Scml4 – Sex comb on midleg-like protein 4 in Mus musculus

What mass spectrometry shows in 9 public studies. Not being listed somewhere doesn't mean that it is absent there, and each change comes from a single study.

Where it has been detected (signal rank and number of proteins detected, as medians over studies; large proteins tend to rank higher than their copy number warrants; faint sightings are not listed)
  naive CD4+ T cells  #3100 of 4500 (1 study)
  CD8+ T cells  #4400 of 6800 (2 studies, 4200 to 4700)

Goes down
  LPS + IL-4 stimulation vs naive — primary B cells from mouse lymph nodes, activated in culture — quantified only in naive (n=3)
  activated vs naive — primary B cells from mouse lymph nodes — quantified only in Naive (n=3)
  LPS and IL-4 (24 h) vs naive — CD19+ B cells sorted from lymph nodes of adult C57BL/6 mice — quantified only in naive (n=3)
  TLR9 ligand added vs none, in wild-type B cells stimulated with anti-IgM and anti-CD40 — splenic CD23+ B cells from mice, purified and stimulated in vitro — 1.7-fold (n=4)
  TLR9 ligand added vs none, in Rock1 knockout B cells stimulated with anti-IgM and anti-CD40 — splenic CD23+ B cells from mice, purified and stimulated in vitro — 1.4-fold (n=4)
  anti-CD40 (40 h) vs naive — B cells purified from lymph nodes of adult C57BL/6 mice — 5.3-fold (n=3)
  anti-CD40 + IL-4 (40 h) vs naive — B cells purified from lymph nodes of adult C57BL/6 mice — quantified only in naive (n=3)
  anti-IgM (40 h) vs naive — B cells purified from lymph nodes of adult C57BL/6 mice — quantified only in naive (n=3)
  anti-IgM + anti-CD40 (40 h) vs naive — B cells purified from lymph nodes of adult C57BL/6 mice — quantified only in naive (n=3); this study has 2 more such comparisons
  CD3/CD28 activation for 24 h vs non-stimulated, empty vector — primary CD4+ T cells from mice transduced with an empty vector — 3.4-fold (n=4)
  CD3/CD28 activation for 48 h vs non-stimulated, empty vector — primary CD4+ T cells from mice transduced with an empty vector — 3.1-fold (n=4)
  CD3/CD28 stimulation for 48 h vs not stimulated, Foxk1 knockout — CD8+ T cells from wild-type mice — 4.2-fold (n=4)
  wild-type C. rodentium-attached cells (6 dpi) vs uninfected — EpCAM+ colonic epithelial cells sorted from distal colon of C57BL/6 mice — 1.8-fold (n=3)
  CRM12 C. rodentium-attached cells (6 dpi) vs uninfected — EpCAM+ colonic epithelial cells sorted from distal colon of C57BL/6 mice — 1.4-fold (n=3)
  C. rodentium-attached vs non-attached cells, wild-type infection at 6 dpi — EpCAM+ colonic epithelial cells sorted from distal colon of C57BL/6 mice — 1.8-fold (n=3)
  Tmed6 knockdown vs control — mouse MIN6 pancreatic beta-cells — 1.5-fold (n=4)
  cerulein-induced acute pancreatitis vs sham — pancreas of mice — 1.9-fold (n=6)